Title: Mus musculus Gamma-crystallin F (Crygf)

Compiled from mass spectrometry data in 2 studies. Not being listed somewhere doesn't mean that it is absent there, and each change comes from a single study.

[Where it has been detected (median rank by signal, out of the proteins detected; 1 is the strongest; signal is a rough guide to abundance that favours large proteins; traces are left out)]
• lens fiber cells [rank 1300 of 2300 (1 study)]

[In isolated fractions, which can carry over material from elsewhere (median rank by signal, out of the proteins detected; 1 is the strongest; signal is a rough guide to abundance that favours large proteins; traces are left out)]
• lens, cytoskeleton [rank 47 of 200 (1 study)]
• lens, membranes [rank 97 of 330 (1 study)]